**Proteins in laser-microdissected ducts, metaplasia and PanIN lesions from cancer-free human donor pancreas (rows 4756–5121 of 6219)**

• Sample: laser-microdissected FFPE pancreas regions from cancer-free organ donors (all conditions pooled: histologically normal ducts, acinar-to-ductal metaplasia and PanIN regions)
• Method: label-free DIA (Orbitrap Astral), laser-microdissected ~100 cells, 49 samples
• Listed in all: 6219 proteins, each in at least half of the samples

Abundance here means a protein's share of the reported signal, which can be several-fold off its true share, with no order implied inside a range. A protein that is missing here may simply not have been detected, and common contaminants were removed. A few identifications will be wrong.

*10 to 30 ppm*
AAMP (Angio-associated migratory cell protein); ABCB8 (Mitochondrial potassium channel ATP-binding subunit); ACBD5 (Acyl-CoA-binding domain-containing protein 5); ACP6 (Lysophosphatidic acid phosphatase type 6); ADPGK (ADP-dependent glucokinase); AFF4 (AF4/FMR2 family member 4); AGAP3 (Arf-GAP with GTPase, ANK repeat and PH domain-containing protein 3); AGPAT2 (1-acyl-sn-glycerol-3-phosphate acyltransferase beta); AIF1 (Allograft inflammatory factor 1); AIFM2 (Ferroptosis suppressor protein 1); AK6 (Adenylate kinase isoenzyme 6); AMDHD2 (N-acetylglucosamine-6-phosphate deacetylase); AMN (Protein amnionless); ANAPC7 (Anaphase-promoting complex subunit 7); ANKLE2 (Ankyrin repeat and LEM domain-containing protein 2); ANKRD17 (Ankyrin repeat domain-containing protein 17); ANTXR2 (Anthrax toxin receptor 2); APOB (Apolipoprotein B-100); APP (Amyloid-beta precursor protein); APTX (Aprataxin); ARIH1 (E3 ubiquitin-protein ligase ARIH1); ARL15 (ADP-ribosylation factor-like protein 15); ARMCX1 (Armadillo repeat-containing X-linked protein 1); ARMH3 (Armadillo-like helical domain-containing protein 3); ASAP1 (Arf-GAP with SH3 domain, ANK repeat and PH domain-containing protein 1); ASPN (Asporin); ATAD3B (ATPase family AAA domain-containing protein 3B); ATL1 (Atlastin-1); B4GALNT3 (Beta-1,4-N-acetylgalactosaminyltransferase 3).
BAD (Bcl2-associated agonist of cell death); BASP1 (Brain acid soluble protein 1); BAZ2A (Bromodomain adjacent to zinc finger domain protein 2A); BBX (HMG box transcription factor BBX); BID (BH3-interacting domain death agonist); BOLA1 (BolA-like protein 1); BPGM (Bisphosphoglycerate mutase); BRD3 (Bromodomain-containing protein 3); BTAF1 (TATA-binding protein-associated factor 172); BTN2A1 (Butyrophilin subfamily 2 member A1); BUD13 (BUD13 homolog); CABLES1 (CDK5 and ABL1 enzyme substrate 1); CADPS (Calcium-dependent secretion activator 1); CASP10 (Caspase-10); CASP9 (Caspase-9); CBLL1 (E3 ubiquitin-protein ligase Hakai); CBX7 (Chromobox protein homolog 7); CCDC186 (Coiled-coil domain-containing protein 186); CCDC43 (Coiled-coil domain-containing protein 43); CCNY (Cyclin-Y); CCZ1B/CCZ1 (Vacuolar fusion protein CCZ1 homolog B); CDCP1 (CUB domain-containing protein 1); CENPB (Major centromere autoantigen B); CHKA (Choline kinase alpha); CHM (Rab proteins geranylgeranyltransferase component A 1); CHPT1 (Cholinephosphotransferase 1); CHST14 (Carbohydrate sulfotransferase 14); CHUK (Inhibitor of nuclear factor kappa-B kinase subunit alpha); CIAO1 (Probable cytosolic iron-sulfur protein assembly protein CIAO1).
CLCN7 (H(+)/Cl(-) exchange transporter 7); CLDN2 (Claudin-2); CLIC5 (Chloride intracellular channel protein 5); CLPTM1 (Putative lipid scramblase CLPTM1); CMSS1 (Protein CMSS1); COBL (Protein cordon-bleu); COL10A1 (Collagen alpha-1(X) chain); COL4A6 (Collagen alpha-6(IV) chain); COMMD7 (COMM domain-containing protein 7); COQ3 (Ubiquinone biosynthesis O-methyltransferase, mitochondrial); CRACDL (CRACD-like protein); CTSG (Cathepsin G); CTTNBP2NL (CTTNBP2 N-terminal-like protein); CYBA (Cytochrome b-245 light chain); DAB2IP (Disabled homolog 2-interacting protein); DAGLB (Diacylglycerol lipase-beta); DDX20 (Probable ATP-dependent RNA helicase DDX20); DDX60L (Probable ATP-dependent RNA helicase DDX60-like); DFFB (DNA fragmentation factor subunit beta); DHRS13 (Dehydrogenase/reductase SDR family member 13); DHX35 (Probable ATP-dependent RNA helicase DHX35); DIMT1 (Dimethyladenosine transferase); DIPK2A (Divergent protein kinase domain 2A); DIS3L2 (DIS3-like exonuclease 2); DOCK8 (Dedicator of cytokinesis protein 8); DOLPP1 (Dolichyldiphosphatase 1); DTNB (Dystrobrevin beta); DYM (Dymeclin); EBAG9 (Receptor-binding cancer antigen expressed on SiSo cells).
EDEM3 (ER degradation-enhancing alpha-mannosidase-like protein 3); EGLN1 (Egl nine homolog 1); ELP2 (Elongator complex protein 2); ENTPD5 (Nucleoside diphosphate phosphatase ENTPD5); EPB41L5 (Band 4.1-like protein 5); EPHA2 (Ephrin type-A receptor 2); ERCC5 (DNA excision repair protein ERCC-5); EXOSC3 (Exosome complex component RRP40); FAM168A (Protein FAM168A); FAM83G (Protein FAM83G); FASTKD2 (FAST kinase domain-containing protein 2, mitochondrial); FAT1 (Protocadherin Fat 1); FBLN5 (Fibulin-5); FBXO21 (F-box only protein 21); FHOD1 (FH1/FH2 domain-containing protein 1); FILIP1L (Filamin A-interacting protein 1-like); FXN (Frataxin, mitochondrial); GAN (Gigaxonin); GATB (Glutamyl-tRNA(Gln) amidotransferase subunit B, mitochondrial); GCFC2 (Intron Large complex component GCFC2); GGCX (Vitamin K-dependent gamma-carboxylase); GGT5 (Glutathione hydrolase 5 proenzyme); GLCE (D-glucuronyl C5-epimerase); GMIP (GEM-interacting protein); GNG10 (Guanine nucleotide-binding protein G(I)/G(S)/G(O) subunit gamma-10); GNL2 (Nucleolar GTP-binding protein 2); GNL3L (Guanine nucleotide-binding protein-like 3-like protein); GOLGA1 (Golgin subfamily A member 1); GPATCH1 (G patch domain-containing protein 1).
GRAMD1B (Protein Aster-B); GRTP1 (Growth hormone-regulated TBC protein 1); GSDMA (Gasdermin-A); GULP1 (PTB domain-containing engulfment adapter protein 1); HACD2 (Very-long-chain (3R)-3-hydroxyacyl-CoA dehydratase 2); HDAC3 (Histone deacetylase 3); HEATR5A (HEAT repeat-containing protein 5A); HEPH (Hephaestin); HIRA (Protein HIRA); HLTF (Helicase-like transcription factor); HSD17B7 (3-keto-steroid reductase/17-beta-hydroxysteroid dehydrogenase 7); HSPA13 (Heat shock 70 kDa protein 13); IFIT1 (Antiviral innate immune response effector IFIT1); IFIT5 (Interferon-induced protein with tetratricopeptide repeats 5); IFT140 (Intraflagellar transport protein 140 homolog); INAVA (Innate immunity activator protein); INTS8 (Integrator complex subunit 8); IPO8 (Importin-8); IQSEC2 (IQ motif and SEC7 domain-containing protein 2); IRAK1 (Interleukin-1 receptor-associated kinase 1); ITGAM (Integrin alpha-M); ITM2B (Integral membrane protein 2B); KAT7 (Histone acetyltransferase KAT7); KAT8 (Histone acetyltransferase KAT8); KCMF1 (E3 ubiquitin-protein ligase KCMF1); KCTD18 (BTB/POZ domain-containing protein KCTD18); KHNYN (Protein KHNYN); KIAA1143 (Uncharacterized protein KIAA1143); KIF1B (Kinesin-like protein KIF1B).
KITLG (Kit ligand); KLF3 (Krueppel-like factor 3); KMT2C (Histone-lysine N-methyltransferase 2C); KNOP1 (Lysine-rich nucleolar protein 1); KYNU (Kynureninase); LGALS8 (Galectin-8); LIG1 (DNA ligase 1); LLGL1 (Lethal(2) giant larvae protein homolog 1); LRCH1 (Leucine-rich repeat and calponin homology domain-containing protein 1); LRRC20 (Leucine-rich repeat-containing protein 20); LRRC41 (Leucine-rich repeat-containing protein 41); LRRC57 (Leucine-rich repeat-containing protein 57); LSP1 (Lymphocyte-specific protein 1); LTN1 (E3 ubiquitin-protein ligase listerin); LUC7L (Putative RNA-binding protein Luc7-like 1); LURAP1L (Leucine rich adaptor protein 1-like); MACO1 (Macoilin); MAEA (E3 ubiquitin-protein transferase MAEA); MAFF (Transcription factor MafF); MAP3K6 (Mitogen-activated protein kinase kinase kinase 6); MAP3K7 (Mitogen-activated protein kinase kinase kinase 7); MAP4K5 (Mitogen-activated protein kinase kinase kinase kinase 5); MAP7D1 (MAP7 domain-containing protein 1); MAPK9 (Mitogen-activated protein kinase 9); MAU2 (MAU2 chromatid cohesion factor homolog); MAX (Protein max); ME3 (NADP-dependent malic enzyme, mitochondrial); MECOM (Histone-lysine N-methyltransferase MECOM); MED15 (Mediator of RNA polymerase II transcription subunit 15).
MED17 (Mediator of RNA polymerase II transcription subunit 17); MED24 (Mediator of RNA polymerase II transcription subunit 24); MEN1 (Menin); MET (Hepatocyte growth factor receptor); METTL1 (tRNA (guanine-N(7)-)-methyltransferase); MGLL (Monoglyceride lipase); Mgu (Uroporphyrinogen-III synthase); MICAL2 ([F-actin]-monooxygenase MICAL2); MICU2 (Calcium uptake protein 2, mitochondrial); MIER1 (Mesoderm induction early response protein 1); MLKL (Mixed lineage kinase domain-like protein); MNAT1 (CDK-activating kinase assembly factor MAT1); MNDA (Myeloid cell nuclear differentiation antigen); MPO (Myeloperoxidase); MRM1 (rRNA methyltransferase 1, mitochondrial); MSMO1 (Methylsterol monooxygenase 1); MTG1 (Mitochondrial ribosome-associated GTPase 1); MTMR1 (Phosphatidylinositol-3-phosphate phosphatase MTMR1); MTMR14 (Phosphatidylinositol-3,5-bisphosphate 3-phosphatase MTMR14); MYL6B (Myosin light chain 6B); NAA20 (N-alpha-acetyltransferase 20); NABP2 (SOSS complex subunit B1); NCDN (Neurochondrin); NCKIPSD (NCK-interacting protein with SH3 domain); NCOA2 (Nuclear receptor coactivator 2); NDE1 (Nuclear distribution protein nudE homolog 1); NDUFA1 (NADH dehydrogenase [ubiquinone] 1 alpha subcomplex subunit 1); NDUFAF4 (NADH dehydrogenase [ubiquinone] 1 alpha subcomplex assembly factor 4); NEBL (Nebulette).
NFATC2 (Nuclear factor of activated T-cells, cytoplasmic 2); NGDN (Neuroguidin); NGEF (Ephexin-1); NIBAN1 (Protein Niban 1); NISCH (Nischarin); NMT2 (Glycylpeptide N-tetradecanoyltransferase 2); NRBP2 (Nuclear receptor-binding protein 2); NRDE2 (Nuclear exosome regulator NRDE2); NSA2 (Ribosome biogenesis protein NSA2 homolog); NSMCE3 (Non-structural maintenance of chromosomes element 3 homolog); NSUN5 (28S rRNA (cytosine-C(5))-methyltransferase); OLFML1 (Olfactomedin-like protein 1); ORC4 (Origin recognition complex subunit 4); OSBPL10 (Oxysterol-binding protein-related protein 10); OSBPL2 (Oxysterol-binding protein-related protein 2); OSTC (Oligosaccharyltransferase complex subunit OSTC); OTUD4 (OTU domain-containing protein 4); OTULIN (Ubiquitin thioesterase otulin); PAH (Phenylalanine-4-hydroxylase); PARD3 (Partitioning defective 3 homolog); PBX1 (Pre-B-cell leukemia transcription factor 1); PDK2 ([Pyruvate dehydrogenase (acetyl-transferring)] kinase isozyme 2, mitochondrial); PDRG1 (p53 and DNA damage-regulated protein 1); PDXP (Chronophin); PEAK1 (Inactive tyrosine-protein kinase PEAK1); PEX11B (Peroxisomal membrane protein 11B); PEX19 (Peroxisomal biogenesis factor 19); PEX3 (Peroxisomal biogenesis factor 3); PEX5 (Peroxisomal targeting signal 1 receptor).
PHACTR2 (Phosphatase and actin regulator 2); PHC3 (Polyhomeotic-like protein 3); PHF3 (PHD finger protein 3); PI4K2B (Phosphatidylinositol 4-kinase type 2-beta); PIGO (GPI ethanolamine phosphate transferase 3, catalytic subunit); PIK3C2B (Phosphatidylinositol 4-phosphate 3-kinase C2 domain-containing subunit beta); PIK3R2 (Phosphatidylinositol 3-kinase regulatory subunit beta); PITPNM1 (Membrane-associated phosphatidylinositol transfer protein 1); PLCD3 (1-phosphatidylinositol 4,5-bisphosphate phosphodiesterase delta-3); PLEKHM2 (Pleckstrin homology domain-containing family M member 2); PLOD1 (Procollagen-lysine,2-oxoglutarate 5-dioxygenase 1); PLSCR4 (Phospholipid scramblase 4); PNO1 (RNA-binding protein PNO1); POFUT2 (GDP-fucose protein O-fucosyltransferase 2); POLD2 (DNA polymerase delta subunit 2); POLD3 (DNA polymerase delta subunit 3); POLR1B (DNA-directed RNA polymerase I subunit RPA2); PRKAB2 (5'-AMP-activated protein kinase subunit beta-2); PRMT6 (Protein arginine N-methyltransferase 6); PRORP (Mitochondrial ribonuclease P catalytic subunit); PRR14 (Proline-rich protein 14); PTBP2 (Polypyrimidine tract-binding protein 2); PTPN9 (Tyrosine-protein phosphatase non-receptor type 9); PTPRG (Receptor-type tyrosine-protein phosphatase gamma); PTRH2 (Peptidyl-tRNA hydrolase 2, mitochondrial); PXN (Paxillin); PYROXD2 (Pyridine nucleotide-disulfide oxidoreductase domain-containing protein 2); PZP (Pregnancy zone protein); QPRT (Nicotinate-nucleotide pyrophosphorylase [carboxylating]).
RAB17 (Ras-related protein Rab-17); RAB3IP (Rab-3A-interacting protein); RAB4B (Ras-related protein Rab-4B); RAP1GAP2 (Rap1 GTPase-activating protein 2); RBL2 (Retinoblastoma-like protein 2); RBM34 (RNA-binding protein 34); RBM45 (RNA-binding protein 45); RBM7 (RNA-binding protein 7); RBMS2 (RNA-binding motif, single-stranded-interacting protein 2); RFC3 (Replication factor C subunit 3); RHBDD2 (Rhomboid domain-containing protein 2); RICTOR (Rapamycin-insensitive companion of mTOR); RIMOC1 (RAB7A-interacting MON1-CCZ1 complex subunit 1); RIN1 (Ras and Rab interactor 1); RNF220 (E3 ubiquitin-protein ligase RNF220); RNLS (Renalase); RPA3 (Replication protein A 14 kDa subunit); SAMD1 (Sterile alpha motif domain-containing protein 1); SARM1 (NAD(+) hydrolase SARM1); SCG2 (Secretogranin-2); SEMA4G (Semaphorin-4G); SERPINB5 (Serpin B5); SETMAR (Histone-lysine N-methyltransferase SETMAR); SH3BP4 (SH3 domain-binding protein 4); SIPA1 (Signal-induced proliferation-associated protein 1); SIPA1L1 (Signal-induced proliferation-associated 1-like protein 1); SLC17A5 (Sialin); SLC30A5 (Proton-coupled zinc antiporter SLC30A5); SLC35A1 (CMP-sialic acid transporter).
SLC35C1 (GDP-fucose transporter 1); SLC44A3 (Choline transporter-like protein 3); SMAD5 (Mothers against decapentaplegic homolog 5); SMARCA1 (SWI/SNF-related matrix-associated actin-dependent regulator of chromatin subfamily A member 1); SMARCD1 (SWI/SNF-related matrix-associated actin-dependent regulator of chromatin subfamily D member 1); SMPDL3A (Cyclic GMP-AMP phosphodiesterase SMPDL3A); SNUPN (Snurportin-1); SOS1 (Son of sevenless homolog 1); SOX9 (Transcription factor SOX-9); SPAST (Spastin); SPECC1L (Cytospin-A); SPG21 (Maspardin); SRCIN1 (SRC kinase signaling inhibitor 1); SRXN1 (Sulfiredoxin-1); STAP2 (Signal-transducing adaptor protein 2); STEAP2 (Metalloreductase STEAP2); STK11IP (Serine/threonine-protein kinase 11-interacting protein); STK3 (Serine/threonine-protein kinase 3); STRN4 (Striatin-4); STX17 (Syntaxin-17); SYTL2 (Synaptotagmin-like protein 2); TAF2 (Transcription initiation factor TFIID subunit 2); TAF4 (Transcription initiation factor TFIID subunit 4); TBC1D13 (TBC1 domain family member 13); TBC1D8B (TBC1 domain family member 8B); TBP (TATA-box-binding protein); TGFBRAP1 (Transforming growth factor-beta receptor-associated protein 1); TIMM21 (Mitochondrial import inner membrane translocase subunit Tim21); TIMMDC1 (Complex I assembly factor TIMMDC1, mitochondrial).
TMCO4 (Transmembrane and coiled-coil domain-containing protein 4); TMEM106B (Transmembrane protein 106B); TMEM163 (Transmembrane protein 163); TMEM177 (Transmembrane protein 177); TNFAIP8 (Tumor necrosis factor alpha-induced protein 8); TOP3B (DNA topoisomerase 3-beta-1); TOR1B (Torsin-1B); TOX4 (TOX high mobility group box family member 4); TRAF3IP2 (E3 ubiquitin ligase TRAF3IP2); TRAPPC10 (Trafficking protein particle complex subunit 10); TRAPPC12 (Trafficking protein particle complex subunit 12); TRAPPC13 (Trafficking protein particle complex subunit 13); TRMT5 (tRNA (guanine(37)-N(1))-methyltransferase); TRMT6 (tRNA (adenine(58)-N(1))-methyltransferase non-catalytic subunit TRM6); TRUB1 (Pseudouridylate synthase TRUB1); TSEN34 (tRNA-splicing endonuclease subunit Sen34); TSPAN14 (Tetraspanin-14); TTC27 (Tetratricopeptide repeat protein 27); TUSC3 (Dolichyl-diphosphooligosaccharide--protein glycosyltransferase subunit TUSC3); TYW5 (tRNA wybutosine-synthesizing protein 5); UBAC1 (Ubiquitin-associated domain-containing protein 1); UPP1 (Uridine phosphorylase 1); URI1 (Unconventional prefoldin RPB5 interactor 1); USP3 (Ubiquitin carboxyl-terminal hydrolase 3); USP4 (Ubiquitin carboxyl-terminal hydrolase 4); UTP25 (U3 small nucleolar RNA-associated protein 25 homolog); UTP4 (U3 small nucleolar RNA-associated protein 4 homolog); VARS2 (Valine--tRNA ligase, mitochondrial); VGF (Neurosecretory protein VGF).
VMA12 (Vacuolar ATPase assembly protein VMA12); WAPL (Wings apart-like protein homolog); WDR26 (WD repeat-containing protein 26); WDR55 (WD repeat-containing protein 55); WDR74 (WD repeat-containing protein 74); WDR89 (WD repeat-containing protein 89); WIPF1 (WAS/WASL-interacting protein family member 1); WLS (Protein wntless homolog); XPNPEP3 (Xaa-Pro aminopeptidase 3); YEATS4 (YEATS domain-containing protein 4); YIPF3 (Protein YIPF3); ZDHHC20 (Palmitoyltransferase ZDHHC20); ZDHHC5 (Palmitoyltransferase ZDHHC5); ZFP36L2 (mRNA decay activator protein ZFP36L2); ZFTRAF1 (Zinc finger TRAF-type-containing protein 1); ZFYVE1 (Zinc finger FYVE domain-containing protein 1); ZFYVE21 (Zinc finger FYVE domain-containing protein 21); ZMYM3 (Zinc finger MYM-type protein 3).